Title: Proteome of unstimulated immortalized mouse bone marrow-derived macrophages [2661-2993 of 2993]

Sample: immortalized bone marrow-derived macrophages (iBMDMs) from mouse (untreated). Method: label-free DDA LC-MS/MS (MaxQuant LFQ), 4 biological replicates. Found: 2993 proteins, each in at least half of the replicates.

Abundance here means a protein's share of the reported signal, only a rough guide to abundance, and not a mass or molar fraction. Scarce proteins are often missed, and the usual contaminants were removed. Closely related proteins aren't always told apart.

Gene	Description	Abundance (ppm)	Found in
Pmm1	Phosphomannomutase 1	12	3/4
Kcmf1	E3 ubiquitin-protein ligase KCMF1	12	4/4
Slc27a4	Long-chain fatty acid transport protein 4	12	4/4
Tcf25	Ribosome quality control complex subunit TCF25	11	4/4
Brcc3	Lys-63-specific deubiquitinase BRCC36	11	3/4
App	Amyloid-beta precursor protein	11	2/4
Erlin1	Erlin-1	11	2/4
Timm22	Mitochondrial import inner membrane translocase subunit Tim22	11	3/4
Dbt	Lipoamide acyltransferase component of branched-chain alpha-keto acid dehydrogenase complex, mitochondrial	11	4/4
Ptprj	Receptor-type tyrosine-protein phosphatase eta	11	3/4
Cbx1	Chromobox protein homolog 1	11	4/4
Scaf1	Splicing factor, arginine/serine-rich 19	11	3/4
Gtf3c1	General transcription factor 3C polypeptide 1	11	4/4
Fahd1	Oxaloacetate tautomerase FAHD1, mitochondrial	11	4/4
Bbc3	Bcl-2-binding component 3	11	4/4
Ubr7	Putative E3 ubiquitin-protein ligase UBR7	11	4/4
Rab18	Ras-related protein Rab-18	11	2/4
Ifit1	Antiviral innate immune response effector IFIT1	11	4/4
Nrdc	Nardilysin	11	4/4
Iqsec1	IQ motif and SEC7 domain-containing protein 1	11	3/4
Mrpl32	Large ribosomal subunit protein bL32m	11	3/4
Bloc1s5	Biogenesis of lysosome-related organelles complex 1 subunit 5	11	4/4
Mrps6	Small ribosomal subunit protein bS6m	11	4/4
Milr1	Allergin-1	11	4/4
Retreg1	Reticulophagy regulator 1	11	4/4
Srfbp1	Serum response factor-binding protein 1	11	2/4
Wdhd1	WD repeat and HMG-box DNA-binding protein 1	11	4/4
Sephs2	Selenide, water dikinase 2	11	4/4
Cdkn1a	Cyclin-dependent kinase inhibitor 1	11	4/4
Pdcd4	Programmed cell death protein 4	11	3/4
Tbc1d15	TBC1 domain family member 15	11	4/4
Pde12	2',5'-phosphodiesterase 12	11	4/4
Arhgef6	Rho guanine nucleotide exchange factor 6	11	4/4
Mov10	Putative helicase MOV-10	11	4/4
Gfm2	Ribosome-releasing factor 2, mitochondrial	11	4/4
Sde2	Splicing regulator SDE2	11	2/4
Myd88	Myeloid differentiation primary response protein MyD88	11	3/4
Nae1	NEDD8-activating enzyme E1 regulatory subunit	11	4/4
Usp16	Ubiquitin carboxyl-terminal hydrolase 16	11	4/4
Eif4g3	Eukaryotic translation initiation factor 4 gamma 3	11	4/4
Dtd2	D-aminoacyl-tRNA deacylase 2	11	4/4
Hsd17b10	3-hydroxyacyl-CoA dehydrogenase type-2	11	4/4
Tma16	Translation machinery-associated protein 16	11	3/4
Rbm34	RNA-binding protein 34	10	3/4
Rabggta	Geranylgeranyl transferase type-2 subunit alpha	10	4/4
Nop9	Nucleolar protein 9	10	4/4
Irf2bpl	Probable E3 ubiquitin-protein ligase IRF2BPL	10	3/4
Mecp2	Methyl-CpG-binding protein 2	10	3/4
Eif2d	Eukaryotic translation initiation factor 2D	10	4/4
Mafk/Maff/Mafg	Transcription factor MafK	10	4/4
Rbm33	RNA-binding protein 33	10	2/4
Fadd	FAS-associated death domain protein	10	4/4
Glmn	Glomulin	10	4/4
Q922M7	Ashwin	10	4/4
Akr1b10	aldose reductase	10	2/4
Cpeb4	Cytoplasmic polyadenylation element-binding protein 4	10	2/4
Pdcl	Phosducin-like protein	10	4/4
Prpsap2	Phosphoribosyl pyrophosphate synthase-associated protein 2	10	3/4
Rab3gap2	Rab3 GTPase-activating protein non-catalytic subunit	9.9	4/4
Slc12a9	Solute carrier family 12 member 9	9.9	4/4
Mroh1	Maestro heat-like repeat-containing protein family member 1	9.8	4/4
Tsr1	Pre-rRNA-processing protein TSR1 homolog	9.8	4/4
Gmpr	GMP reductase 1	9.7	4/4
Rock1	Rho-associated protein kinase 1	9.7	4/4
Ak1	Adenylate kinase isoenzyme 1	9.6	4/4
Jak1	Tyrosine-protein kinase JAK1	9.5	4/4
Nrbf2	Nuclear receptor-binding factor 2	9.5	4/4
Ehmt2	Histone-lysine N-methyltransferase EHMT2	9.5	4/4
Casp9	Caspase-9	9.5	4/4
Pacs1	Phosphofurin acidic cluster sorting protein 1	9.5	4/4
Galm	Galactose mutarotase	9.4	4/4
Mrpl49	Large ribosomal subunit protein mL49	9.4	4/4
Bag2	BAG family molecular chaperone regulator 2	9.3	4/4
Dido1	Death-inducer obliterator 1	9.3	4/4
Sdf2	Stromal cell-derived factor 2	9.3	3/4
Coq3	Ubiquinone biosynthesis O-methyltransferase, mitochondrial	9.3	3/4
Irf2bp1	Interferon regulatory factor 2-binding protein 1	9.2	4/4
Crybg1	Crystallin beta-gamma domain containing 1	9.2	4/4
Pus7	Pseudouridylate synthase 7 homolog	9.2	2/4
Lrrc57	Leucine-rich repeat-containing protein 57	9.2	4/4
Trappc3	Trafficking protein particle complex subunit 3	9.1	3/4
Racgap1	Rac GTPase-activating protein 1	9.1	3/4
Itsn2	Intersectin-2	9.1	3/4
Dynll2/Dynll1	Dynein light chain 2, cytoplasmic	9.1	4/4
Kdm3b	Lysine-specific demethylase 3B	9.1	2/4
Ppm1a	Protein phosphatase 1A	9.1	3/4
Stx16	Syntaxin-16	9	4/4
Lacc1	Purine nucleoside phosphorylase LACC1	9	4/4
Ehbp1l1	EH domain-binding protein 1-like protein 1	9	2/4
Arl6ip6	ADP-ribosylation factor-like protein 6-interacting protein 6	9	4/4
Ate1	Arginyl-tRNA--protein transferase 1	9	2/4
Gtf3c5	General transcription factor 3C polypeptide 5	9	3/4
Fis1	Mitochondrial fission 1 protein	9	4/4
Ankrd44	Serine/threonine-protein phosphatase 6 regulatory ankyrin repeat subunit B	8.9	2/4
Rhob	Rho-related GTP-binding protein RhoB	8.9	2/4
Mtmr14	Phosphatidylinositol-3,5-bisphosphate 3-phosphatase MTMR14	8.9	3/4
Dnmt3a/Dnmt3c/Dnmt3b	DNA (cytosine-5)-methyltransferase 3A	8.9	2/4
Parp12	Protein mono-ADP-ribosyltransferase PARP12	8.9	2/4
Mogs	Mannosyl-oligosaccharide glucosidase	8.8	4/4
Top2b	DNA topoisomerase 2-beta	8.8	4/4
Ppfibp2	Liprin-beta-2	8.8	4/4
Lias	Lipoyl synthase, mitochondrial	8.7	4/4
Rilpl2	RILP-like protein 2	8.7	4/4
Scrib	Protein scribble homolog	8.7	4/4
Gbp7	Guanylate-binding protein 7	8.7	4/4
Ramac	RNA guanine-N7 methyltransferase activating subunit	8.7	4/4
Urod	Uroporphyrinogen decarboxylase	8.7	4/4
Prune1	Exopolyphosphatase PRUNE1	8.7	4/4
Aaas	Aladin	8.6	4/4
Arhgap10	Rho GTPase-activating protein 10	8.5	3/4
Utp23	rRNA-processing protein UTP23 homolog	8.5	3/4
Ndufaf4	NADH dehydrogenase [ubiquinone] 1 alpha subcomplex assembly factor 4	8.5	4/4
Dclk1	Serine/threonine-protein kinase DCLK1	8.5	4/4
Dusp23	Dual specificity protein phosphatase 23	8.5	4/4
Ecpas	Proteasome adapter and scaffold protein ECM29	8.4	3/4
Rab11fip1	Rab11 family-interacting protein 1	8.4	4/4
Tk1	Thymidine kinase, cytosolic	8.4	4/4
Ifih1	Interferon-induced helicase C domain-containing protein 1	8.3	4/4
Slc4a7	Sodium bicarbonate cotransporter 3	8.3	4/4
Xylt2	Xylosyltransferase 2	8.3	3/4
Spg21	Maspardin	8.3	2/4
Sin3a	Paired amphipathic helix protein Sin3a	8.3	3/4
Zgpat	Zinc finger CCCH-type with G patch domain-containing protein	8.3	3/4
Anln	Anillin	8.2	3/4
Isg20l2	Interferon-stimulated 20 kDa exonuclease-like 2	8.1	4/4
Prkar2a	cAMP-dependent protein kinase type II-alpha regulatory subunit	8.1	4/4
Msh2	DNA mismatch repair protein Msh2	8	4/4
Aven	Cell death regulator Aven	8	4/4
Tuba4a	Tubulin alpha-4A chain	7.9	4/4
Nat10	RNA cytidine acetyltransferase	7.9	3/4
Ctnnbl1	Beta-catenin-like protein 1	7.9	3/4
Esf1	ESF1 homolog	7.9	4/4
Trappc8	Trafficking protein particle complex 8	7.9	3/4
Gpatch8	G patch domain-containing protein 8	7.9	4/4
Ifit2	Interferon-induced protein with tetratricopeptide repeats 2	7.8	4/4
Babam2	BRISC and BRCA1-A complex member 2	7.8	2/4
Eml2	Echinoderm microtubule-associated protein-like 2	7.8	2/4
Acot9/Acot10	Acyl-coenzyme A thioesterase 9, mitochondrial	7.8	3/4
Aldh3b3/Aldh3b1/Aldh3b2	Aldehyde dehydrogenase family 3 member B3	7.8	3/4
Ssna1	Microtubule nucleation factor SSNA1	7.7	3/4
Gga2	ADP-ribosylation factor-binding protein GGA2	7.7	4/4
Cpox	Oxygen-dependent coproporphyrinogen-III oxidase, mitochondrial	7.7	4/4
Homer3	Homer protein homolog 3	7.7	3/4
Alad	Delta-aminolevulinic acid dehydratase	7.7	4/4
Cebpd	CCAAT/enhancer-binding protein delta	7.7	3/4
Polr1f	DNA-directed RNA polymerase I subunit RPA43	7.7	4/4
Gins2	DNA replication complex GINS protein PSF2	7.6	4/4
Ddx3y	ATP-dependent RNA helicase DDX3Y	7.6	4/4
Slc25a22	Mitochondrial glutamate carrier 1	7.6	4/4
Mrpl22	Large ribosomal subunit protein uL22m	7.5	4/4
Myadm	Myeloid-associated differentiation marker	7.4	3/4
Gpatch11	G patch domain-containing protein 11	7.4	2/4
Pop4	Ribonuclease P protein subunit p29	7.4	4/4
Lrrc58	Leucine-rich repeat-containing protein 58	7.4	4/4
Pold1	DNA polymerase delta catalytic subunit	7.3	4/4
Ankzf1	tRNA endonuclease ANKZF1	7.3	4/4
Usp3	Ubiquitin carboxyl-terminal hydrolase 3	7.2	3/4
Agk	Acylglycerol kinase, mitochondrial	7.2	4/4
Il18	Interleukin-18	7.2	2/4
Galk1	Galactokinase	7.2	4/4
Dnajc1	DnaJ homolog subfamily C member 1	7.1	3/4
Nip7	60S ribosome subunit biogenesis protein NIP7 homolog	7.1	4/4
Dhx29	ATP-dependent RNA helicase DHX29	7	3/4
Chaf1a	Chromatin assembly factor 1 subunit A	6.9	3/4
Vps29	Vacuolar protein sorting-associated protein 29	6.9	4/4
Ctnna1	Catenin alpha-1	6.8	2/4
Fhod1	FH1/FH2 domain-containing protein 1	6.8	4/4
Wdr82	WD repeat-containing protein 82	6.8	4/4
Cyb5r1	NADH-cytochrome b5 reductase 1	6.8	4/4
Polr1g	DNA-directed RNA polymerase I subunit RPA34	6.8	3/4
Iars2	Isoleucine--tRNA ligase, mitochondrial	6.7	3/4
Far1	Fatty acyl-CoA reductase 1	6.7	4/4
Acap2	Arf-GAP with coiled-coil, ANK repeat and PH domain-containing protein 2	6.7	4/4
Ppil4	Peptidyl-prolyl cis-trans isomerase-like 4	6.6	4/4
Ric8a/Ric8b	Chaperone Ric-8A	6.6	2/4
Mrps18a	Large ribosomal subunit protein mL66	6.5	3/4
Cpsf7	Cleavage and polyadenylation specificity factor subunit 7	6.5	4/4
Tmx1	Thioredoxin-related transmembrane protein 1	6.5	2/4
Zfand2b	AN1-type zinc finger protein 2B	6.5	3/4
Thoc3	THO complex subunit 3	6.5	3/4
Ncaph	Condensin complex subunit 2	6.4	4/4
Wdr81	WD repeat-containing protein 81	6.4	4/4
Lrrc40	Leucine-rich repeat-containing protein 40	6.4	4/4
Itgav	Integrin alpha-V	6.4	2/4
Ino80c	INO80 complex subunit C	6.4	2/4
Ash2l	Set1/Ash2 histone methyltransferase complex subunit ASH2	6.3	3/4
Gabpa	GA-binding protein alpha chain	6.2	3/4
Snx18	Sorting nexin-18	6.2	2/4
Ndufs3	NADH dehydrogenase [ubiquinone] iron-sulfur protein 3, mitochondrial	6.2	2/4
Gm55359	Predicted gene, 55359	6.2	2/4
Sec61g	Protein transport protein Sec61 subunit gamma	6.2	3/4
Hccs	Holocytochrome c-type synthase	6.2	2/4
Wiz	Protein Wiz	6.1	2/4
Wasl	Actin nucleation-promoting factor WASL	6.1	3/4
Utrn	Utrophin	6.1	4/4
Rela	Transcription factor p65	6.1	3/4
Trmt5	tRNA (guanine(37)-N(1))-methyltransferase	6.1	4/4
Mrps18c	Small ribosomal subunit protein bS18m	6	3/4
Kif2a	Kinesin-like protein KIF2A	6	2/4
Cops3	COP9 signalosome complex subunit 3	6	3/4
Aldh16a1	Aldehyde dehydrogenase family 16 member A1	6	4/4
Pml	Protein PML	6	4/4
Nenf	Neudesin	6	4/4
Polr2b	DNA-directed RNA polymerase II subunit RPB2	6	3/4
Tia1	Cytotoxic granule associated RNA binding protein TIA1	6	4/4
Vav3	Guanine nucleotide exchange factor VAV3	6	4/4
Kti12	Protein KTI12 homolog	6	4/4
Sec61b	Protein transport protein Sec61 subunit beta	6	3/4
Prrc2b	Protein PRRC2B	5.9	2/4
Mrpl10	Large ribosomal subunit protein uL10m	5.9	4/4
Ctdp1	RNA polymerase II subunit A C-terminal domain phosphatase	5.9	3/4
Opa1	Dynamin-like GTPase OPA1, mitochondrial	5.7	4/4
Wdr18	WD repeat-containing protein 18	5.7	2/4
Pc	Pyruvate carboxylase, mitochondrial	5.7	4/4
Stk17b	Serine/threonine-protein kinase 17B	5.7	3/4
Spag7	Sperm-associated antigen 7	5.6	4/4
Ppfibp1	Liprin-beta-1	5.6	2/4
Serpinb8	Serpin B8	5.5	2/4
Oga	Protein O-GlcNAcase	5.5	4/4
Prpf18	Pre-mRNA-splicing factor 18	5.4	3/4
Ptges2	Prostaglandin E synthase 2	5.4	3/4
Gtse1	G2 and S phase-expressed protein 1	5.4	2/4
Tlr3	Toll-like receptor 3	5.3	4/4
Vps11	Vacuolar protein sorting-associated protein 11 homolog	5.3	3/4
Csnk2a1	Casein kinase II subunit alpha	5.3	3/4
Eif2b3	Translation initiation factor eIF2B subunit gamma	5.2	4/4
Rap1gds1	Rap1 GTPase-GDP dissociation stimulator 1	5.2	4/4
Btaf1	B-TFIID TATA-box binding protein associated factor 1	5.1	3/4
Trmt1	tRNA (guanine(26)-N(2))-dimethyltransferase	5.1	4/4
Wapl	Wings apart-like protein homolog	5.1	2/4
Dcun1d5	DCN1-like protein 5	5.1	2/4
Trim32	E3 ubiquitin-protein ligase TRIM32	5	4/4
Thoc2	THO complex subunit 2	5	4/4
Cpsf1	Cleavage and polyadenylation specificity factor subunit 1	5	4/4
Tbl1x	F-box-like/WD repeat-containing protein TBL1X	4.9	3/4
Itga4	Integrin alpha-4	4.9	3/4
Trim26	Tripartite motif-containing protein 26	4.9	2/4
Trim30a	Tripartite motif-containing protein 30A	4.9	4/4
Prpsap1	Phosphoribosyl pyrophosphate synthase-associated protein 1	4.8	4/4
Tnpo1	Transportin-1	4.8	4/4
Wdr75	WD repeat-containing protein 75	4.7	4/4
Bsdc1	BSD domain-containing protein 1	4.7	3/4
Bzw2	eIF5-mimic protein 1	4.6	4/4
Prr14	Proline-rich protein 14	4.6	4/4
Pum1	Pumilio homolog 1	4.6	2/4
Vhl	von Hippel-Lindau disease tumor suppressor	4.6	4/4
Hgh1	Protein HGH1 homolog	4.6	4/4
Pwp2	Periodic tryptophan protein 2 homolog	4.5	2/4
Helz2	3'-5' exoribonuclease HELZ2	4.4	3/4
Mia2	Melanoma inhibitory activity protein 2	4.4	3/4
Nes	Nestin	4.4	3/4
Vps41	Vacuolar protein sorting-associated protein 41 homolog	4.4	3/4
Sbf1	Myotubularin-related protein 5	4.4	4/4
Osbpl11	Oxysterol-binding protein-related protein 11	4.4	4/4
Nsdhl	Sterol-4-alpha-carboxylate 3-dehydrogenase, decarboxylating	4.3	2/4
Dgkz	Diacylglycerol kinase zeta	4.3	4/4
Arhgap4	Rho GTPase activating protein 4	4.3	4/4
Vps16	Vacuolar protein sorting-associated protein 16 homolog	4.3	2/4
Ndrg3	Protein NDRG3	4.2	2/4
Ubac1	Ubiquitin-associated domain-containing protein 1	4.2	2/4
B4galnt1	Beta-1,4 N-acetylgalactosaminyltransferase 1	4.2	4/4
Trim56	E3 ubiquitin-protein ligase TRIM56	4.2	3/4
Nup205	Nucleoporin 205	4.1	3/4
Ssh3	Protein phosphatase Slingshot homolog 3	4.1	2/4
Ppp3cb	Serine/threonine-protein phosphatase 2B catalytic subunit beta isoform	4	3/4
Nhlrc2	NHL repeat-containing protein 2	3.9	3/4
Gapvd1	GTPase-activating protein and VPS9 domain-containing protein 1	3.8	2/4
Man2a1	Alpha-mannosidase 2	3.8	2/4
Peli1	E3 ubiquitin-protein ligase pellino homolog 1	3.8	3/4
Rmdn3	Regulator of microtubule dynamics protein 3	3.7	4/4
Ccdc9	Coiled-coil domain-containing protein 9	3.7	2/4
Iigp1	Interferon-inducible GTPase 1	3.6	4/4
Ylpm1	YLP motif-containing protein 1	3.6	4/4
Acbd3	Golgi resident protein GCP60	3.6	2/4
Mrps30	Large ribosomal subunit protein mL65	3.6	3/4
Cdan1	Codanin-1	3.5	3/4
Ifi205a	Interferon-activable protein 205-A	3.5	4/4
Ube2o	(E3-independent) E2 ubiquitin-conjugating enzyme UBE2O	3.5	2/4
Dnajc10	DnaJ homolog subfamily C member 10	3.5	4/4
Dpp9	Dipeptidyl peptidase 9	3.5	4/4
Inf2	Inverted formin-2	3.4	3/4
Syn1	Synapsin-1	3.4	2/4
C1qa	Complement C1q subcomponent subunit A	3.3	3/4
Vps33a	Vacuolar protein sorting-associated protein 33A	3.3	2/4
Sec24b	SEC24 homolog B, COPII coat complex component	3.3	4/4
Birc5	Baculoviral IAP repeat-containing protein 5	3.3	2/4
Gabarap/Gabarapl1	Gamma-aminobutyric acid receptor-associated protein	3.3	4/4
Ap1s1	AP-1 complex subunit sigma-1A	3.2	2/4
Zw10	Centromere/kinetochore protein zw10 homolog	3.2	2/4
Cops5	COP9 signalosome complex subunit 5	3.2	2/4
Dync1li2	Cytoplasmic dynein 1 light intermediate chain 2	3.2	2/4
Naf1	H/ACA ribonucleoprotein complex non-core subunit NAF1	3.1	3/4
Bloc1s1	Biogenesis of lysosome-related organelles complex 1 subunit 1	3	4/4
Ndufa9	NADH dehydrogenase [ubiquinone] 1 alpha subcomplex subunit 9, mitochondrial	2.9	4/4
Cdkn2aipnl	CDKN2AIP N-terminal-like protein	2.9	2/4
Sipa1	Signal-induced proliferation-associated protein 1	2.9	2/4
Maea	E3 ubiquitin-protein transferase MAEA	2.8	2/4
Ptpmt1	Phosphatidylglycerophosphatase and protein-tyrosine phosphatase 1	2.8	4/4
Srek1	Splicing regulatory glutamine/lysine-rich protein 1	2.8	2/4
Sumf2	Inactive C-alpha-formylglycine-generating enzyme 2	2.6	2/4
Fnbp1l	Formin-binding protein 1-like	2.6	2/4
Ppp1r8	Nuclear inhibitor of protein phosphatase 1	2.5	2/4
Zfand5	AN1-type zinc finger protein 5	2.5	2/4
Ppp1r10	Serine/threonine-protein phosphatase 1 regulatory subunit 10	2.5	2/4
Rufy3	Protein RUFY3	2.3	4/4
Usp7	Ubiquitin carboxyl-terminal hydrolase 7	2.3	3/4
Kif16b	Kinesin-like protein KIF16B	2.3	4/4
Daxx	Death domain-associated protein 6	2.2	2/4
Polr3a	DNA-directed RNA polymerase	2.2	4/4
Gorasp2	Golgi reassembly-stacking protein 2	2.2	3/4
Trio	Triple functional domain protein	2	4/4
Frmd8	FERM domain-containing protein 8	2	2/4
Polr2j	DNA-directed RNA polymerase II subunit RPB11	2	3/4
Ilvbl	2-hydroxyacyl-CoA lyase 2	1.9	2/4
Mms19	MMS19 nucleotide excision repair protein homolog	1.9	4/4
Pstpip2	Proline-serine-threonine phosphatase-interacting protein 2	1.7	2/4
Lrrc20	Leucine-rich repeat-containing protein 20	1.5	2/4
Pola1	DNA polymerase alpha catalytic subunit	1.5	3/4
Dock10	Dedicator of cytokinesis protein 10	1.4	3/4
Mepce	7SK snRNA methylphosphate capping enzyme	1.4	3/4
Crlf3	Cytokine receptor-like factor 3	1.2	2/4
Sestd1	SEC14 domain and spectrin repeat-containing protein 1	1.1	3/4
Adprs	ADP-ribosylhydrolase ARH3	1	3/4
Tgtp1/Tgtp2	T-cell-specific guanine nucleotide triphosphate-binding protein 1	1	3/4
Mrm3	rRNA methyltransferase 3, mitochondrial	0.94	3/4
Mdn1	Midasin	0.89	2/4
Thumpd3	tRNA (guanine(6)-N(2))-methyltransferase THUMP3	0.85	2/4
Trim65	E3 ubiquitin-protein ligase TRIM65	0.79	2/4
Txlna	Alpha-taxilin	0.72	2/4
Tlr2	Toll-like receptor 2	0.57	2/4
Golph3l	Golgi phosphoprotein 3-like	0.53	2/4
Irf7	Interferon regulatory factor 7	0.3	2/4
Foxj2	Forkhead box protein J2	0.21	2/4